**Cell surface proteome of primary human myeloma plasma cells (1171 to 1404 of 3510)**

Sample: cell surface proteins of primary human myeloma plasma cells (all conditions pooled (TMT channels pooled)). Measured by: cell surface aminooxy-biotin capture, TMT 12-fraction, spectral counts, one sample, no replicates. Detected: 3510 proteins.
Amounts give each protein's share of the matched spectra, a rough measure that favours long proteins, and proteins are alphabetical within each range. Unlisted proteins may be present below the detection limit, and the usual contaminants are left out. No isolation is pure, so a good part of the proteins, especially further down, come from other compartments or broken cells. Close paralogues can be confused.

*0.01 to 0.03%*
• AP2-associated protein kinase 1 (AAK1) | annotated in: cell membrane and membrane
• Broad substrate specificity ATP-binding cassette transporter ABCG2 (ABCG2) | annotated in: cell membrane and apical cell membrane
• Medium-chain specific acyl-CoA dehydrogenase, mitochondrial (ACADM) | annotated in: mitochondrion
• Apoptotic chromatin condensation inducer in the nucleus (ACIN1) | annotated in: nucleus and nucleoplasm
• Actin, alpha cardiac muscle 1 (ACTC1) | annotated in: cytoplasm and cytoskeleton
• Adhesion G protein-coupled receptor A3 (ADGRA3) | annotated in: membrane
• Adenylate kinase 2, mitochondrial (AK2) | annotated in: mitochondrion
• Aldo-keto reductase family 1 member A1 (AKR1A1) | annotated in: cytoplasm and cytosol
• Succinate-semialdehyde dehydrogenase, mitochondrial (ALDH5A1) | annotated in: mitochondrion
• Rabankyrin-5 (ANKFY1) | annotated in: cytoplasm and endosome membrane
• AP-1 complex subunit beta-1 (AP1B1) | annotated in: Golgi and cytoplasmic vesicle
• AP-1 complex subunit gamma-1 (AP1G1) | annotated in: Golgi and cytoplasmic vesicle
• AP-2 complex subunit sigma (AP2S1) | annotated in: cell membrane and membrane
• MICOS complex subunit MIC27 (APOOL) | annotated in: mitochondrion
• Coatomer subunit delta (ARCN1) | annotated in: cytoplasm and Golgi
• Arginine and glutamate-rich protein 1 (ARGLU1) | annotated in: nucleus and chromosome
• Rho GTPase-activating protein 18 (ARHGAP18) | annotated in: cytoplasm
• Armadillo repeat-containing X-linked protein 3 (ARMCX3) | annotated in: mitochondrion and cytoplasm
• Arrestin domain-containing protein 1 (ARRDC1) | annotated in: cell membrane
• Asparagine synthetase [glutamine-hydrolyzing] (ASNS)
• ATP synthase peripheral stalk subunit b, mitochondrial (ATP5PB) | annotated in: mitochondrion
• ATP synthase peripheral stalk subunit OSCP, mitochondrial (ATP5PO) | annotated in: mitochondrion
• Ataxin-10 (ATXN10) | annotated in: cytoplasm and perinuclear region
• Lipid droplet-regulating VLDL assembly factor AUP1 (AUP1) | annotated in: endoplasmic reticulum and lipid droplet
• Zinc-alpha-2-glycoprotein (AZGP1) | annotated in: secreted
• Beta-1,4-galactosyltransferase 3 (B4GALT3) | annotated in: Golgi
• Bromodomain-containing protein 2 (BRD2) | annotated in: nucleus and chromosome
• F-actin-capping protein subunit alpha-1 (CAPZA1) | annotated in: cytoplasm and cytoskeleton
• F-actin-capping protein subunit beta (CAPZB) | annotated in: cytoplasm and cytoskeleton
• Caspase-1 (CASP1) | annotated in: cytoplasm and cell membrane
• Catalase (CAT) | annotated in: peroxisome
• E3 ubiquitin-protein ligase CBL (CBL) | annotated in: cytoplasm and cell membrane
• Coiled-coil domain-containing protein 88B (CCDC88B) | annotated in: membrane and cytoplasm
• T-complex protein 1 subunit zeta (CCT6A) | annotated in: cytoplasm
• CD180 antigen (CD180) | annotated in: cell membrane
• CD27 antigen (CD27) | annotated in: cell membrane
• Myeloid cell surface antigen CD33 (CD33) | annotated in: cell membrane and peroxisome
• Leukocyte antigen CD37 (CD37) | annotated in: cell membrane
• B-cell antigen receptor complex-associated protein alpha chain (CD79A) | annotated in: cell membrane
• T-lymphocyte activation antigen CD86 (CD86) | annotated in: cell membrane
• CD99 antigen (CD99) | annotated in: membrane
• Complement factor B (CFB) | annotated in: secreted and cell surface
• Chromodomain-helicase-DNA-binding protein 4 (CHD4) | annotated in: nucleus and cytoplasm
• Neural cell adhesion molecule L1-like protein (CHL1) | annotated in: cell membrane and secreted
• Cysteine and histidine-rich domain-containing protein 1 (CHORDC1)
• Claudin domain-containing protein 1 (CLDND1) | annotated in: cell junction and tight junction
• Clathrin interactor 1 (CLINT1) | annotated in: cytoplasm and perinuclear region
• CAP-Gly domain-containing linker protein 1 (CLIP1) | annotated in: cytoplasm and cytoskeleton
• Cordon-bleu protein-like 1 (COBLL1)
• Coronin-1C (CORO1C) | annotated in: cell membrane and cell projection
• Cleavage and polyadenylation specificity factor subunit 6 (CPSF6) | annotated in: nucleus and nucleoplasm
• Catenin alpha-1 (CTNNA1) | annotated in: cytoplasm and cytoskeleton
• Cullin-2 (CUL2) | annotated in: nucleus
• Cytochrome c1, heme protein, mitochondrial (CYC1) | annotated in: mitochondrion
• Drebrin-like protein (DBNL) | annotated in: cytoplasm and cytoskeleton
• Dynactin subunit 1 (DCTN1) | annotated in: cytoplasm and cytoskeleton
• DCN1-like protein 3 (DCUN1D3) | annotated in: cell membrane and cytoplasm
• DNA damage-binding protein 1 (DDB1) | annotated in: cytoplasm and nucleus
• ATP-dependent RNA helicase DDX19A (DDX19A) | annotated in: cytoplasm and nucleus
• 7-dehydrocholesterol reductase (DHCR7) | annotated in: endoplasmic reticulum
• Dehydrogenase/reductase SDR family member 7 (DHRS7) | annotated in: endoplasmic reticulum
• Protein dispatched homolog 2 (DISP2) | annotated in: membrane
• Deoxyribonuclease-1-like 1 (DNASE1L1) | annotated in: endoplasmic reticulum
• Dipeptidyl peptidase 2 (DPP7) | annotated in: lysosome and cytoplasmic vesicle
• Dystonin (DST) | annotated in: cytoplasm and cytoskeleton
• Dystrobrevin beta (DTNB) | annotated in: cytoplasm and postsynaptic density
• Enoyl-CoA hydratase, mitochondrial (ECHS1) | annotated in: mitochondrion
• ER degradation-enhancing alpha-mannosidase-like protein 2 (EDEM2) | annotated in: endoplasmic reticulum
• Eukaryotic translation initiation factor 3 subunit B (EIF3B) | annotated in: cytoplasm and stress granule
• Eukaryotic translation initiation factor 5 (EIF5) | annotated in: cytoplasm
• Protein ELFN1 (ELFN1) | annotated in: membrane and cell projection
• Echinoderm microtubule-associated protein-like 4 (EML4) | annotated in: cytoplasm and cytoskeleton
• Bis(5'-adenosyl)-triphosphatase ENPP4 (ENPP4) | annotated in: cell membrane
• Epsin-1 (EPN1) | annotated in: cytoplasm and cell membrane
• Endoplasmic reticulum-Golgi intermediate compartment protein 2 (ERGIC2) | annotated in: endoplasmic reticulum and Golgi
• Exocyst complex component 3 (EXOC3) | annotated in: cytoplasm and perinuclear region
• FAS-associated factor 2 (FAF2) | annotated in: cytoplasm and lipid droplet
• Protein FAM171A2 (FAM171A2) | annotated in: membrane
• F-BAR and double SH3 domains protein 2 (FCHSD2) | annotated in: cytoplasm and cell junction
• Fumarate hydratase, mitochondrial (FH) | annotated in: mitochondrion and cytoplasm
• Formin-binding protein 1 (FNBP1) | annotated in: cytoplasm and cytoskeleton
• FERM domain-containing protein 6 (FRMD6) | annotated in: cytoplasm and cell membrane
• Glutathione hydrolase 7 (GGT7) | annotated in: membrane
• Golgi-associated plant pathogenesis-related protein 1 (GLIPR2) | annotated in: Golgi
• Glutamine synthetase (GLUL) | annotated in: cytoplasm and cytosol
• Guanine nucleotide-binding protein G(I)/G(S)/G(T) subunit beta-2 (GNB2) | annotated in: cytoplasm and perinuclear region
• Golgin subfamily A member 2 (GOLGA2) | annotated in: Golgi and endoplasmic reticulum
• Aspartate aminotransferase, cytoplasmic (GOT1) | annotated in: cytoplasm
• Glucose-6-phosphate isomerase (GPI) | annotated in: cytoplasm and secreted
• G protein-regulated inducer of neurite outgrowth 1 (GPRIN1) | annotated in: cell membrane and cell projection
• Phospholipid hydroperoxide glutathione peroxidase GPX4 (GPX4) | annotated in: mitochondrion and cytoplasm
• Glutathione reductase, mitochondrial (GSR) | annotated in: mitochondrion and cytoplasm
• Glutathione S-transferase kappa 1 (GSTK1) | annotated in: peroxisome
• Histone H2A type 1-B/E (H2AC4) | annotated in: nucleus and chromosome
• Histone H4 (H4C1) | annotated in: nucleus and chromosome
• GDH/6PGL endoplasmic bifunctional protein (H6PD) | annotated in: endoplasmic reticulum
• Hemoglobin subunit alpha (HBA1)
• Hepatocyte growth factor-regulated tyrosine kinase substrate (HGS) | annotated in: cytoplasm and early endosome membrane
• HLA class I histocompatibility antigen, alpha chain F (HLA-F) | annotated in: cell membrane and early endosome membrane
• Biotin--protein ligase (HLCS) | annotated in: cytoplasm and mitochondrion
• Heme oxygenase 2 (HMOX2) | annotated in: microsome membrane and endoplasmic reticulum
• Heterogeneous nuclear ribonucleoprotein A1 (HNRNPA1) | annotated in: nucleus and cytoplasm
• Heterogeneous nuclear ribonucleoprotein H (HNRNPH1) | annotated in: nucleus and nucleoplasm
• Hydroxysteroid dehydrogenase-like protein 2 (HSDL2) | annotated in: peroxisome and mitochondrion
• Gamma-interferon-inducible protein 16 (IFI16) | annotated in: nucleus and cytoplasm
• Interleukin enhancer-binding factor 3 (ILF3) | annotated in: nucleus and nucleolus
• Inosine-5'-monophosphate dehydrogenase 2 (IMPDH2) | annotated in: cytoplasm and nucleus
• IQ motif and SEC7 domain-containing protein 1 (IQSEC1) | annotated in: cytoplasm and nucleus
• Ubiquitin-like protein ISG15 (ISG15) | annotated in: cytoplasm and secreted
• Inter-alpha-trypsin inhibitor heavy chain H4 (ITIH4) | annotated in: secreted
• Integral membrane protein 2C (ITM2C) | annotated in: lysosome and cell membrane
• Immunoglobulin J chain (JCHAIN) | annotated in: secreted
• Lysine--tRNA ligase (KARS1) | annotated in: cytoplasm and cytosol
• Kininogen-1 (KNG1) | annotated in: secreted and extracellular space
• Lysosome-associated membrane glycoprotein 1 (LAMP1) | annotated in: lysosome and endosome membrane
• LanC-like protein 2 (LANCL2) | annotated in: nucleus and cytoplasm
• Leucine--tRNA ligase, mitochondrial (LARS2) | annotated in: mitochondrion
• LIM domain-containing protein 1 (LIMD1) | annotated in: cytoplasm and nucleus
• Lysophosphatidylcholine acyltransferase 1 (LPCAT1) | annotated in: endoplasmic reticulum and Golgi
• Leucine-rich repeat and calponin homology domain-containing protein 4 (LRCH4) | annotated in: cell membrane
• Leucine-rich repeats and immunoglobulin-like domains protein 2 (LRIG2) | annotated in: cell membrane and cytoplasm
• Alpha-2-macroglobulin receptor-associated protein (LRPAP1) | annotated in: rough endoplasmic reticulum lumen and endoplasmic reticulum
• Leucine-rich repeat flightless-interacting protein 1 (LRRFIP1) | annotated in: nucleus and cytoplasm
• Lanosterol synthase (LSS) | annotated in: endoplasmic reticulum
• Latent-transforming growth factor beta-binding protein 1 (LTBP1) | annotated in: secreted and extracellular space
• MAP/microtubule affinity-regulating kinase 3 (MARK3) | annotated in: cell membrane and cell projection
• DNA replication licensing factor MCM6 (MCM6) | annotated in: nucleus and chromosome
• Multiple epidermal growth factor-like domains protein 9 (MEGF9) | annotated in: membrane
• Maltase-glucoamylase (MGAM) | annotated in: apical cell membrane
• [F-actin]-monooxygenase MICAL3 (MICAL3) | annotated in: cytoplasm and cell cortex
• DNA mismatch repair protein Msh6 (MSH6) | annotated in: nucleus and chromosome
• Mitochondrial carrier homolog 2 (MTCH2) | annotated in: mitochondrion
• Metaxin-1 (MTX1) | annotated in: membrane and mitochondrion
• Myosin light polypeptide 6 (MYL6)
• Unconventional myosin-Ig (MYO1G) | annotated in: cell membrane and cell projection
• Myogenesis-regulating glycosidase (MYORG) | annotated in: nucleus and endoplasmic reticulum
• N-acetylglucosamine-1-phosphodiester alpha-N-acetylglucosaminidase (NAGPA) | annotated in: Golgi
• Condensin complex subunit 1 (NCAPD2) | annotated in: nucleus and cytoplasm
• NADH dehydrogenase [ubiquinone] 1 alpha subcomplex subunit 10, mitochondrial (NDUFA10) | annotated in: mitochondrion
• NADH dehydrogenase [ubiquinone] flavoprotein 1, mitochondrial (NDUFV1) | annotated in: mitochondrion
• Adaptin ear-binding coat-associated protein 2 (NECAP2) | annotated in: cytoplasmic vesicle and clathrin-coated vesicle membrane
• Non-POU domain-containing octamer-binding protein (NONO) | annotated in: nucleus and nucleolus
• Nuclear protein localization protein 4 homolog (NPLOC4) | annotated in: cytoplasm and cytosol
• Nuclear migration protein nudC (NUDC) | annotated in: cytoplasm and cytoskeleton
• Nuclear pore complex protein Nup155 (NUP155) | annotated in: nucleus and nuclear pore complex
• 2'-5'-oligoadenylate synthase 3 (OAS3) | annotated in: cytoplasm and nucleus
• Occludin (OCLN) | annotated in: cell membrane and cell junction
• Prolyl 4-hydroxylase subunit alpha-1 (P4HA1) | annotated in: endoplasmic reticulum
• Polyadenylate-binding protein 1 (PABPC1) | annotated in: cytoplasm and stress granule
• Proton-activated chloride channel (PACC1) | annotated in: cell membrane
• PALM2-AKAP2 fusion protein (PALM2AKAP2) | annotated in: apical cell membrane
• Partitioning defective 3 homolog (PARD3) | annotated in: cytoplasm and endomembrane system
• Parkinson disease protein 7 (PARK7) | annotated in: cell membrane and cytoplasm
• 2',5'-phosphodiesterase 12 (PDE12) | annotated in: mitochondrion
• PDZ domain-containing RING finger protein 4 (PDZRN4)
• Profilin-1 (PFN1) | annotated in: cytoplasm and cytoskeleton
• Phosphoglycerate mutase 1 (PGAM1)
• Phosphatidylinositol 4-phosphate 5-kinase type-1 alpha (PIP5K1A) | annotated in: cell membrane and cytoplasm
• Perilipin-3 (PLIN3) | annotated in: lipid droplet and endosome membrane
• Podocalyxin-like protein 2 (PODXL2) | annotated in: membrane
• Protein O-glucosyltransferase 1 (POGLUT1) | annotated in: endoplasmic reticulum
• NADPH--cytochrome P450 reductase (POR) | annotated in: endoplasmic reticulum
• Peptidyl-prolyl cis-trans isomerase G (PPIG) | annotated in: nucleus
• Serine/threonine-protein phosphatase PP1-beta catalytic subunit (PPP1CB) | annotated in: cytoplasm and nucleus
• Serine/threonine-protein phosphatase 2A 56 kDa regulatory subunit delta isoform (PPP2R5D) | annotated in: cytoplasm and nucleus
• Serine/threonine-protein phosphatase 5 (PPP5C) | annotated in: nucleus and cytoplasm
• Peroxiredoxin-5, mitochondrial (PRDX5) | annotated in: mitochondrion and cytoplasm
• Serine/threonine-protein kinase PRP4 homolog (PRP4K) | annotated in: nucleus and chromosome
• Pre-mRNA-processing-splicing factor 8 (PRPF8) | annotated in: nucleus
• Proteasome subunit alpha type-1 (PSMA1) | annotated in: cytoplasm and nucleus
• 26S proteasome regulatory subunit 7 (PSMC2) | annotated in: cytoplasm
• 26S proteasome non-ATPase regulatory subunit 12 (PSMD12)
• Prostaglandin G/H synthase 1 (PTGS1) | annotated in: microsome membrane and endoplasmic reticulum
• Rab3 GTPase-activating protein catalytic subunit (RAB3GAP1) | annotated in: cytoplasm and endoplasmic reticulum
• Ras-related protein Rab-5C (RAB5C) | annotated in: cell membrane and early endosome membrane
• Rab GTPase-activating protein 1 (RABGAP1) | annotated in: cytoplasm and cytosol
• RAS protein activator like-3 (RASAL3) | annotated in: cytoplasm and cell cortex
• RNA-binding protein 25 (RBM25) | annotated in: nucleus and cytoplasm
• RNA-binding protein 26 (RBM26)
• Protein RER1 (RER1) | annotated in: Golgi
• RNA-binding protein RO60 (RO60) | annotated in: cytoplasm
• Large ribosomal subunit protein uL16 (RPL10) | annotated in: cytoplasm
• Large ribosomal subunit protein eL20 (RPL18A) | annotated in: cytoplasm
• Large ribosomal subunit protein uL23 (RPL23A) | annotated in: cytoplasm and nucleus
• Large ribosomal subunit protein uL3 (RPL3) | annotated in: nucleus and nucleolus
• Small ribosomal subunit protein uS7 (RPS5) | annotated in: cytoplasm and nucleus
• RRP12-like protein (RRP12) | annotated in: nucleus and nucleolus
• U4/U6.U5 tri-snRNP-associated protein 1 (SART1) | annotated in: nucleus
• Sterol carrier protein 2 (SCP2) | annotated in: peroxisome and cytoplasm
• Vesicle-trafficking protein SEC22b (SEC22B) | annotated in: endoplasmic reticulum and Golgi
• SEC23-interacting protein (SEC23IP) | annotated in: cytoplasmic vesicle and copii-coated vesicle membrane
• Translocation protein SEC62 (SEC62) | annotated in: endoplasmic reticulum
• Semaphorin-4C (SEMA4C) | annotated in: postsynaptic density membrane and cytoplasmic vesicle
• Serine incorporator 1 (SERINC1) | annotated in: endoplasmic reticulum
• Alpha-1-antichymotrypsin (SERPINA3) | annotated in: secreted
• Splicing factor 3A subunit 1 (SF3A1) | annotated in: nucleus
• Superkiller complex protein 2 (SKIC2) | annotated in: nucleus and cytoplasm
• Reduced folate transporter (SLC19A1) | annotated in: cell membrane and apical cell membrane
• Tricarboxylate transport protein, mitochondrial (SLC25A1) | annotated in: mitochondrion
• Solute carrier family 2, facilitated glucose transporter member 3 (SLC2A3) | annotated in: cell membrane and perikaryon
• Serine/threonine-protein kinase SMG1 (SMG1) | annotated in: nucleus and cytoplasm
• Protein SON (SON) | annotated in: nucleus
• Signal peptide peptidase-like 2A (SPPL2A) | annotated in: late endosome membrane and lysosome
• Splicing regulatory glutamine/lysine-rich protein 1 (SREK1) | annotated in: nucleus
• Signal recognition particle subunit SRP72 (SRP72) | annotated in: cytoplasm and endoplasmic reticulum
• Serine/arginine-rich splicing factor 11 (SRSF11) | annotated in: nucleus
• FACT complex subunit SSRP1 (SSRP1) | annotated in: nucleus and nucleolus
• Type 2 lactosamine alpha-2,3-sialyltransferase (ST3GAL6) | annotated in: Golgi
• Signal transducer and activator of transcription 3 (STAT3) | annotated in: cytoplasm and nucleus
• Stromal interaction molecule 2 (STIM2) | annotated in: endoplasmic reticulum
• Succinate--CoA ligase [ADP-forming] subunit beta, mitochondrial (SUCLA2) | annotated in: mitochondrion
• TBC1 domain family member 15 (TBC1D15) | annotated in: cytoplasm
• TBC1 domain family member 9B (TBC1D9B) | annotated in: membrane
• Transcription factor A, mitochondrial (TFAM) | annotated in: mitochondrion
• TGF-beta receptor type-1 (TGFBR1) | annotated in: cell membrane and cell junction
• Threonine synthase-like 1 (THNSL1)
• Transketolase (TKT)
• Transmembrane emp24 domain-containing protein 7 (TMED7) | annotated in: endoplasmic reticulum and Golgi
• Transmembrane protein 33 (TMEM33) | annotated in: endoplasmic reticulum and melanosome
• TATA element modulatory factor (TMF1) | annotated in: cytoplasm and nucleus
• Tumor necrosis factor receptor superfamily member 14 (TNFRSF14) | annotated in: cell membrane
• Tumor necrosis factor receptor superfamily member 1B (TNFRSF1B) | annotated in: cell membrane and secreted
• Torsin-1A-interacting protein 1 (TOR1AIP1) | annotated in: nucleus
• Two pore channel protein 1 (TPCN1) | annotated in: lysosome and endosome membrane
• Tropomyosin alpha-3 chain (TPM3) | annotated in: cytoplasm and cytoskeleton
• Tubulin alpha-4A chain (TUBA4A) | annotated in: cytoplasm and cytoskeleton
• Thioredoxin (TXN) | annotated in: nucleus and cytoplasm
• Thioredoxin-interacting protein (TXNIP) | annotated in: cytoplasm and nucleus
• (E3-independent) E2 ubiquitin-conjugating enzyme (UBE2O) | annotated in: cytoplasm and nucleus
• Nucleolar transcription factor 1 (UBTF) | annotated in: nucleus and nucleolus
• UDP-glucose 6-dehydrogenase (UGDH)
• Vam6/Vps39-like protein (VPS39) | annotated in: cytoplasm and lysosome
• 14-3-3 protein beta/alpha (YWHAB) | annotated in: cytoplasm and melanosome
• Centromere/kinetochore protein zw10 homolog (ZW10) | annotated in: cytoplasm and endoplasmic reticulum